Leucylproline

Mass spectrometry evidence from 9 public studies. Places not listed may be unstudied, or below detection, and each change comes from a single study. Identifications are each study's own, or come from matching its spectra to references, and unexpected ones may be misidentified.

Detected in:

- whole animal (Aphaenogaster picea); 1 study
- HT-29 cells (Homo sapiens); 1 study
- breast milk (Homo sapiens); 1 study
- CD8+ T cells (Mus musculus); 1 study
- kidney (Mus musculus); 1 study
- spleen (Mus musculus); 1 study
- flag leaf (Triticum aestivum); 1 study
- stromatolite mat (microbial community); 1 study
- dental plaque (microbial community with Homo sapiens); 1 study

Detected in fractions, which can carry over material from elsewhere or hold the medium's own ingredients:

- breast milk, fat fraction (Homo sapiens); 1 study
- breast milk, skim fraction (Homo sapiens); 1 study

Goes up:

- flag leaves of bread wheat cultivar Sonalika | high temperature vs control temperature, 7 days | 3.3-fold (n=6)
- flag leaves of stay-green bread wheat genotype | high temperature vs control temperature, 10 days | 1.8-fold (n=6)

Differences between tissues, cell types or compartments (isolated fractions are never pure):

- Mus musculus tissue homogenate supernatant | galea vs brain, day 3 post-infection | 15-fold higher (n=5)